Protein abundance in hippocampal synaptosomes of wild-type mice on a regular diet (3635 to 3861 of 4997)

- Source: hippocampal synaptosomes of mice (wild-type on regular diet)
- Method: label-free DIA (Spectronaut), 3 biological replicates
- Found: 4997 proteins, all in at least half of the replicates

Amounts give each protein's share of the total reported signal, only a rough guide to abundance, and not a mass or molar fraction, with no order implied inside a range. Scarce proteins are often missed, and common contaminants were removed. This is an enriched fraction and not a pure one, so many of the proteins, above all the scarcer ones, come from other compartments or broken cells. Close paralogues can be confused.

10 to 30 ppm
gene_name	accession	protein	usual_location
Abcf2	Q99LE6	ATP-binding cassette sub-family F member 2	
Abhd17a	Q99JW1	Alpha/beta hydrolase domain-containing protein 17A	cell membrane and endosome membrane
Acad11	Q80XL6	Acyl-CoA dehydrogenase family member 11	peroxisome and mitochondrion
Acox1	Q9R0H0	Peroxisomal acyl-coenzyme A oxidase 1	peroxisome
Aifm2	Q8BUE4	Ferroptosis suppressor protein 1	lipid droplet and cell membrane
Amer2	Q8CCJ4	APC membrane recruitment protein 2	cell membrane
Ankfy1	Q810B6	Rabankyrin-5	cytoplasm and endosome membrane
Ankib1	Q6ZPS6	Ankyrin repeat and IBR domain-containing protein 1	
Appl2	Q8K3G9	DCC-interacting protein 13-beta	early endosome membrane and nucleus
Bmpr2	O35607	Bone morphogenetic protein receptor type-2	cell membrane
Caprin1	Q60865	Caprin-1	cytoplasm and cytoplasmic ribonucleoprotein granule
Cerk	Q8K4Q7	Ceramide kinase	cytoplasm and cell membrane
Chga	P26339	Chromogranin-A	cytoplasmic vesicle and secretory vesicle
Chmp7	Q8R1T1	Charged multivesicular body protein 7	cytoplasm and nucleus
Cluh	Q5SW19	Clustered mitochondria protein homolog	cytoplasm and cytoplasmic granule
Cpt2	P52825	Carnitine O-palmitoyltransferase 2, mitochondrial	mitochondrion
Cth	Q8VCN5	Cystathionine gamma-lyase	cytoplasm
Ctu1	Q99J10	Cytoplasmic tRNA 2-thiolation protein 1	cytoplasm
Dennd1a	Q8K382	DENN domain-containing protein 1A	cytoplasmic vesicle and clathrin-coated vesicle membrane
Dennd5a	Q6PAL8	DENN domain-containing protein 5A	Golgi
Dguok	Q9QX60	Deoxyguanosine kinase, mitochondrial	mitochondrion and cytoplasm
Dmac2l	Q9CRA7	ATP synthase subunit s, mitochondrial	mitochondrion
Dpm3	Q9D1Q4	Dolichol-phosphate mannosyltransferase subunit 3	endoplasmic reticulum
Esyt1	Q3U7R1	Extended synaptotagmin-1	endoplasmic reticulum and cell membrane
Fam234b	Q8BYI8	Protein FAM234B	membrane and Golgi
Fgfr1op2	Q9CRA9	FGFR1 oncogene partner 2 homolog	cytoplasm
Fuom	Q8R2K1	Fucose mutarotase	
Fzd2	Q9JIP6	Frizzled-2	membrane and cell membrane
Ggct	Q9D7X8	Gamma-glutamylcyclotransferase	
Gpat4	Q8K2C8	Glycerol-3-phosphate acyltransferase 4	endoplasmic reticulum
Grin2d	Q03391	Glutamate receptor ionotropic, NMDA 2D	cell membrane and postsynaptic cell membrane
Hscb	Q8K3A0	Iron-sulfur cluster co-chaperone protein HscB	cytoplasm and mitochondrion
Hypk	Q9CR41	Huntingtin-interacting protein K	nucleus and cytoplasm
Ilvbl	Q8BU33	2-hydroxyacyl-CoA lyase 2	endoplasmic reticulum
Kcna6	Q61923	Potassium voltage-gated channel subfamily A member 6	cell membrane
Lars1	Q8BMJ2	Leucine--tRNA ligase, cytoplasmic	cytoplasm
Lhpp	Q9D7I5	Phospholysine phosphohistidine inorganic pyrophosphate phosphatase	cytoplasm and nucleus
Lrrc8d	Q8BGR2	Volume-regulated anion channel subunit LRRC8D	cell membrane and endoplasmic reticulum
Manf	Q9CXI5	Mesencephalic astrocyte-derived neurotrophic factor	secreted and endoplasmic reticulum
Map3k13	Q1HKZ5	Mitogen-activated protein kinase kinase kinase 13	cytoplasm and membrane
Mapk8ip2	Q9ERE9	C-Jun-amino-terminal kinase-interacting protein 2	cytoplasm
Mesd	Q9ERE7	LRP chaperone MESD	endoplasmic reticulum
Miga2	Q8BK03	Mitoguardin 2	mitochondrion
Mlip	Q5FW52	Muscular LMNA-interacting protein	nucleus and pml body
Mrpl14	Q9D1I6	Large ribosomal subunit protein uL14m	mitochondrion
Mrpl2	Q9D773	Large ribosomal subunit protein uL2m	mitochondrion
Mrpl55	Q9CZ83	Large ribosomal subunit protein mL55	mitochondrion
Mvk	Q9R008	Mevalonate kinase	cytoplasm and peroxisome
Mzt1	Q8BUR9	Mitotic-spindle organizing protein 1	cytoplasm and cytoskeleton
Nsg1	Q62092	Neuronal vesicle trafficking-associated protein 1	membrane and Golgi
Nubpl	Q9CWD8	Iron-sulfur cluster transfer protein NUBPL	mitochondrion
Nudcd2	Q9CQ48	NudC domain-containing protein 2	chromosome and centromere
Nudcd3	Q8R1N4	NudC domain-containing protein 3	
Osbp2	Q5QNQ6	Oxysterol-binding protein 2	membrane and cytoplasmic vesicle
Osbpl10	S4R1M9	Oxysterol-binding protein-related protein 10	cytoplasm and cytoskeleton
Padi2	Q08642	Protein-arginine deiminase type-2	cytoplasm
Pcdha4/Pcdha7	O88689	Protocadherin alpha-4	cell membrane
Pcsk2	P21661	Neuroendocrine convertase 2	cytoplasmic vesicle and secretory vesicle
Pfas	Q5SUR0	Phosphoribosylformylglycinamidine synthase	cytoplasm
Phkg1	P07934	Phosphorylase b kinase gamma catalytic chain, skeletal muscle/heart isoform	
Pnpla8	Q8K1N1	Calcium-independent phospholipase A2-gamma	endoplasmic reticulum and mitochondrion
Ppcdc	Q8BZB2	Phosphopantothenoylcysteine decarboxylase	
Prelid3a	Q8VE85	PRELI domain containing protein 3A	mitochondrion
Prkg2	Q61410	cGMP-dependent protein kinase 2	apical cell membrane and cell membrane
Ptp4a1	Q63739	Protein tyrosine phosphatase type IVA 1	cell membrane and early endosome
Ptpn2	Q06180	Tyrosine-protein phosphatase non-receptor type 2	endoplasmic reticulum and nucleus
Ptpre	P49446	Receptor-type tyrosine-protein phosphatase epsilon	cell membrane and cytoplasm
Ranbp9	P69566	Ran-binding protein 9	cytoplasm and cell membrane
S100a1	P56565	Protein S100-A1	cytoplasm and sarcoplasmic reticulum
Shd	O88834	SH2 domain-containing adapter protein D	
Slc7a4	Q8BLQ7	Cationic amino acid transporter 4	membrane
Smad3	Q8BUN5	Mothers against decapentaplegic homolog 3	cytoplasm and nucleus
Smdt1	Q9DB10	Essential MCU regulator, mitochondrial	mitochondrion
Smpd1	Q04519	Sphingomyelin phosphodiesterase	lysosome and lipid droplet
Spon1	Q8VCC9	Spondin-1	secreted and extracellular space
Spryd7	Q3TFQ1	SPRY domain-containing protein 7	
Stmn4	P63042	Stathmin-4	Golgi and cell projection
Suco	Q8C341	SUN domain-containing ossification factor	rough endoplasmic reticulum membrane
Sumo1	P63166	Small ubiquitin-related modifier 1	nucleus and cytoplasm
Taok3	Q8BYC6	Serine/threonine-protein kinase TAO3	cytoplasm and cell membrane
Tbc1d10a	P58802	TBC1 domain family member 10A	cell projection and microvillus
Tbck	Q8BM85	TBC domain-containing protein kinase-like protein	cytoplasm and cytoskeleton
Tesc	Q9JKL5	Calcineurin B homologous protein 3	nucleus and cytoplasm
Tmem132e	Q6IEE6	Transmembrane protein 132E	membrane
Tmem94	Q7TSH8	Transmembrane protein 94	endoplasmic reticulum
Trappc12	Q8K2L8	Trafficking protein particle complex subunit 12	endoplasmic reticulum and nucleus
Ttpal	Q9D3D0	Alpha-tocopherol transfer protein-like	
Ube3c	Q80U95	Ubiquitin-protein ligase E3C	
Ubqln1	Q8R317	Ubiquilin-1	nucleus and cytoplasm
Ulk2	Q9QY01	Serine/threonine-protein kinase ULK2	cytoplasmic vesicle membrane
Usp15	Q8R5H1	Ubiquitin carboxyl-terminal hydrolase 15	cytoplasm and nucleus
Vipas39	Q8BGQ1	Spermatogenesis-defective protein 39 homolog	cytoplasm and cytoplasmic vesicle
Washc2	Q6PGL7	WASH complex subunit 2	early endosome membrane and cell membrane
Washc3	Q9CR27	WASH complex subunit 3	early endosome
Wdr11	Q8K1X1	WD repeat-containing protein 11	cytoplasm and cytoskeleton
Wdr91	Q7TMQ7	WD repeat-containing protein 91	early endosome membrane and late endosome membrane
Zmpste24	Q80W54	CAAX prenyl protease 1 homolog	endoplasmic reticulum and nucleus

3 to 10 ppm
gene	protein_id	protein	usual_location
Acot8	P58137	Acyl-coenzyme A thioesterase 8	peroxisome
Adcy6	Q01341	Adenylate cyclase type 6	cell membrane and cell projection
Agps	Q8C0I1	Alkyldihydroxyacetonephosphate synthase, peroxisomal	peroxisome
Akap12	Q9WTQ5	A-kinase anchor protein 12	cytoplasm and cytoskeleton
Alg11	Q3TZM9	GDP-Man:Man(3)GlcNAc(2)-PP-Dol alpha-1,2-mannosyltransferase	endoplasmic reticulum
Ate1	Q9Z2A5	Arginyl-tRNA--protein transferase 1	nucleus and cytoplasm
Aup1	P70295	Lipid droplet-regulating VLDL assembly factor AUP1	endoplasmic reticulum and lipid droplet
Bcam	Q9R069	Basal cell adhesion molecule	cell membrane
Bcap29	Q61334	B-cell receptor-associated protein 29	endoplasmic reticulum
Becn1	O88597	Beclin-1	cytoplasm and Golgi
Cables1	Q9ESJ1	CDK5 and ABL1 enzyme substrate 1	nucleus and cytoplasm
Camlg	P49070	Guided entry of tail-anchored proteins factor CAMLG	endoplasmic reticulum
Ccdc92	Q8VDN4	Coiled-coil domain-containing protein 92	cytoplasm and cytoskeleton
Cdc42se2	Q8BGH7	CDC42 small effector protein 2	cytoplasm and cytoskeleton
Clcc1	Q99LI2	Chloride channel CLIC-like protein 1	endoplasmic reticulum
Coq5	Q9CXI0	2-methoxy-6-polyprenyl-1,4-benzoquinol methylase, mitochondrial	mitochondrion
Csnk1g2	Q8BVP5	Casein kinase I isoform gamma-2	cytoplasm and cell cortex
Ctsl	P06797	Procathepsin L	lysosome and apical cell membrane
Dcun1d2	Q8BZJ7	DCN1-like protein 2	cytoplasm and nucleus
Depdc5	P61460	GATOR1 complex protein DEPDC5	lysosome and cytoplasm
Derl1	Q99J56	Derlin-1	endoplasmic reticulum
Dhdh	Q9DBB8	Trans-1,2-dihydrobenzene-1,2-diol dehydrogenase	
Dnajc7	Q9QYI3	DnaJ homolog subfamily C member 7	cytoplasm and nucleus
Dpp9	Q8BVG4	Dipeptidyl peptidase 9	cytoplasm and cytosol
Dzank1	Q8C008	Double zinc ribbon and ankyrin repeat-containing protein 1	cytoplasm and cytoskeleton
Eif3f	Q9DCH4	Eukaryotic translation initiation factor 3 subunit F	cytoplasm
Epb41	P48193	Protein 4.1	nucleus and cytoplasm
Epha6	Q62413	Ephrin type-A receptor 6	membrane
Erf	P70459	ETS domain-containing transcription factor ERF	nucleus
Faf1	P54731	FAS-associated factor 1	nucleus
Fam117b	Q3U3E2	Protein FAM117B	
Far1	Q922J9	Fatty acyl-CoA reductase 1	peroxisome
Fat3	Q8BNA6	Protocadherin Fat 3	membrane
Fcsk	Q7TMC8	L-fucose kinase	
Flna	Q8BTM8	Filamin-A	cytoplasm and cell cortex
Fn3k	Q9ER35	Fructosamine-3-kinase	
Gabrd	P22933	Gamma-aminobutyric acid receptor subunit delta	cell membrane
Galnt17	Q7TT15	Polypeptide N-acetylgalactosaminyltransferase 17	Golgi
Garem1	Q3UFT3	GRB2-associated and regulator of MAPK protein	
Gigyf1	Q99MR1	GRB10-interacting GYF protein 1	
Glcci1	Q8K3I9	Glucocorticoid-induced transcript 1 protein	
Grk5	Q8VEB1	G protein-coupled receptor kinase 5	cytoplasm and nucleus
Gspt2	Q149F3	Eukaryotic peptide chain release factor GTP-binding subunit ERF3B	cytoplasm
Hccs	P53702	Holocytochrome c-type synthase	mitochondrion and membrane
Hdhd5	Q91WM2	Haloacid dehalogenase-like hydrolase domain-containing 5	
Heatr5b	Q8C547	HEAT repeat-containing protein 5B	cytoplasm and perinuclear region
Hnrnpd	Q60668	Heterogeneous nuclear ribonucleoprotein D0	nucleus and cytoplasm
Icmt	Q9EQK7	Protein-S-isoprenylcysteine O-methyltransferase	endoplasmic reticulum
Igfbp4	P47879	Insulin-like growth factor-binding protein 4	secreted
Inf2	Q0GNC1	Inverted formin-2	cytoplasm and perinuclear region
Ip6k1	Q6PD10	Inositol hexakisphosphate kinase 1	cytoplasm and nucleus
Iqcb1	Q8BP00	IQ calmodulin-binding motif-containing protein 1	cytoplasm and cytoskeleton
Kif3b	Q61771	Kinesin-like protein KIF3B	cytoplasm and cytoskeleton
Kyat1	Q8BTY1	Kynurenine--oxoglutarate transaminase 1	cytoplasm and cytosol
Lemd3	Q9WU40	Inner nuclear membrane protein Man1	nucleus
Lman1	Q9D0F3	Protein ERGIC-53	endoplasmic reticulum and Golgi
Man2a2	Q8BRK9	Alpha-mannosidase 2x	Golgi
Mctp1	E9PV86	Multiple C2 and transmembrane domain-containing protein 1	cytoplasmic vesicle and secretory vesicle
Mief1	Q8BGV8	Mitochondrial dynamics protein MID51	mitochondrion
Mipep	A6H611	Mitochondrial intermediate peptidase	mitochondrion
Mmgt1	Q8K273	ER membrane protein complex subunit 5	endoplasmic reticulum and Golgi
Morn4	Q6PGF2	MORN repeat-containing protein 4	cytoplasm and cell projection
Mrpl16	Q99N93	Large ribosomal subunit protein uL16m	mitochondrion
Mrpl46	Q9EQI8	Large ribosomal subunit protein mL46	mitochondrion
Mrpl47	Q8K2Y7	Large ribosomal subunit protein uL29m	mitochondrion
Mrps12	O35680	Small ribosomal subunit protein uS12m	mitochondrion
Mrps24	Q9CQV5	Small ribosomal subunit protein uS3m	mitochondrion
Msto1	Q2YDW2	Protein misato homolog 1	mitochondrion and cytoplasm
Myo1d	Q5SYD0	Unconventional myosin-Id	cytoplasm and perikaryon
Naa30	Q8CES0	N-alpha-acetyltransferase 30	cytoplasm and nucleus
Nanp	Q9CPT3	N-acylneuraminate-9-phosphatase	
Ncln	Q8VCM8	BOS complex subunit NCLN	endoplasmic reticulum
Nlk	O54949	Serine/threonine-protein kinase NLK	nucleus and cytoplasm
Npr2	Q6VVW5	Atrial natriuretic peptide receptor 2	cell membrane
Nrbf2	Q8VCQ3	Nuclear receptor-binding factor 2	nucleus and cytoplasm
Nt5c3a	Q9D020	Cytosolic 5'-nucleotidase 3A	cytoplasm
Nt5e	Q61503	5'-nucleotidase	cell membrane
Nudt18	Q3U2V3	8-oxo-dGDP phosphatase NUDT18	
Nudt19	P11930	Acyl-coenzyme A diphosphatase NUDT19	peroxisome
Otud4	B2RRE7	OTU domain-containing protein 4	cytoplasm and nucleus
Pa2g4	P50580	Proliferation-associated protein 2G4	cytoplasm and nucleus
Pbxip1	Q3TVI8	Pre-B-cell leukemia transcription factor-interacting protein 1	cytoplasm and cytoskeleton
Pcnx3	Q8VI59	Pecanex-like protein 3	membrane
Pcyt1b	Q811Q9	Choline-phosphate cytidylyltransferase B	endoplasmic reticulum and cytoplasm
Pde12	Q3TIU4	2',5'-phosphodiesterase 12	mitochondrion
Pdlim1	O70400	PDZ and LIM domain protein 1	cytoplasm and cytoskeleton
Pik3ca	P42337	Phosphatidylinositol 4,5-bisphosphate 3-kinase catalytic subunit alpha isoform	
Pls1	Q3V0K9	Plastin-1	cytoplasm and cell projection
Ppp6r3	Q922D4	Serine/threonine-protein phosphatase 6 regulatory subunit 3	cytoplasm and nucleus
Prickle1	Q3U5C7	Prickle-like protein 1	nucleus and cytoplasm
Psmg1	Q9JK23	Proteasome assembly chaperone 1	cytoplasm and endoplasmic reticulum
Pyurf	Q9D1C3	Protein preY, mitochondrial	mitochondrion
Radil	Q69Z89	Ras-associating and dilute domain-containing protein	
Rangap1	P46061	Ran GTPase-activating protein 1	cytoplasm and nucleus
Rcn1	Q05186	Reticulocalbin-1	endoplasmic reticulum
Rlbp1	Q9Z275	Retinaldehyde-binding protein 1	cytoplasm
Rras	P10833	Ras-related protein R-Ras	cell membrane
Rtn4rl1	Q8K0S5	Reticulon-4 receptor-like 1	cell membrane and membrane raft
Sema4f	Q9Z123	Semaphorin-4F	cell membrane and postsynaptic density
Serpini1	O35684	Neuroserpin	secreted and cytoplasmic vesicle
Slc25a36	Q922G0	Solute carrier family 25 member 36	mitochondrion
Slc29a1	Q9JIM1	Equilibrative nucleoside transporter 1	basolateral cell membrane and apical cell membrane
Sos1	Q62245	Son of sevenless homolog 1	
Spock3	Q8BKV0	Testican-3	secreted and extracellular space
Stat1	P42225	Signal transducer and activator of transcription 1	cytoplasm and nucleus
Stk38l	Q7TSE6	Serine/threonine-protein kinase 38-like	cytoplasm and cytoskeleton
Stk4	Q9JI11	Serine/threonine-protein kinase 4	cytoplasm and nucleus
Stom	P54116	Stomatin	cell membrane and cytoplasm
Sv2c	Q69ZS6	Synaptic vesicle glycoprotein 2C	cytoplasmic vesicle and secretory vesicle
Tac3	P55099	Tachykinin-3	secreted
Tbcel	Q8C5W3	Tubulin-specific chaperone cofactor E-like protein	cytoplasm and cytoskeleton
Tcea1	P10711	Transcription elongation factor A protein 1	nucleus
Tcp11l1	Q8BTG3	T-complex protein 11-like protein 1	
Tdrd7	Q8K1H1	Tudor domain-containing protein 7	cytoplasm
Tiam1	Q60610	Rho guanine nucleotide exchange factor TIAM1	cell junction and cell membrane
Timmdc1	Q8BUY5	Complex I assembly factor TIMMDC1, mitochondrial	mitochondrion
Tmpo	Q61029	Lamina-associated polypeptide 2, isoforms beta/delta/epsilon/gamma	nucleus and chromosome
Tmx1	Q8VBT0	Thioredoxin-related transmembrane protein 1	endoplasmic reticulum and mitochondrion
Tnpo1	Q8BFY9	Transportin-1	cytoplasm and nucleus
Trmu	Q9DAT5	Mitochondrial tRNA-specific 2-thiouridylase 1	mitochondrion
Trnt1	Q8K1J6	CCA tRNA nucleotidyltransferase 1, mitochondrial	mitochondrion and cytoplasm
Ube4a	E9Q735	Ubiquitin conjugation factor E4 A	cytoplasm
Uck1	P52623	Uridine-cytidine kinase 1	
Ufl1	Q8CCJ3	E3 UFM1-protein ligase 1	endoplasmic reticulum and cytoplasm
Vasp	P70460	Vasodilator-stimulated phosphoprotein	cytoplasm and cytoskeleton
Vldlr	P98156	Very low-density lipoprotein receptor	membrane and clathrin-coated pit
Ythdc2	B2RR83	3'-5' RNA helicase YTHDC2	cytoplasm and perinuclear region
Zfpl1	Q9DB43	Zinc finger protein-like 1	Golgi
Zfyve21	Q8VCM3	Zinc finger FYVE domain-containing protein 21	cell junction and focal adhesion
Zwint	Q9CQU5	Outer kinetochore KNL1 complex subunit ZWINT	nucleus and chromosome